Gallus gallus AARSD1 AA_TRNA_LIGASE_II_ALA domain-containing protein

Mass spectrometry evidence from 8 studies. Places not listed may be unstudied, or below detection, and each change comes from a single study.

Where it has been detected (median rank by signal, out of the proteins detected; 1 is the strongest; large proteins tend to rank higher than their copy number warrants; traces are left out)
brain | no. 1300 of 6300 (1 study)
DT40 cells | no. 1900 of 5100 (2 studies, 1600 to 2300)
chondrogenic micromass culture | no. 2300 of 5900 (1 study)
liver | no. 2900 of 5300 (1 study)
midbrain | no. 3300 of 5800 (1 study)
bursa of Fabricius (Gallus gallus with Reticuloendotheliosis virus) | no. 3400 of 5600 (1 study)

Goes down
day 15 vs day 1 of chondrogenic culture [chondrogenic micromass cultures from chicken embryonic limb bud chondroprogenitor cells]: 1.6-fold (n=3)
day 6 vs day 1 of chondrogenic culture [chondrogenic micromass cultures from chicken embryonic limb bud chondroprogenitor cells]: 1.7-fold (n=3)

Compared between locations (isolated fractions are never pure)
migrasomes (collagen) vs cell body [Gallus gallus embryo cells]: 1.4-fold lower (n=3)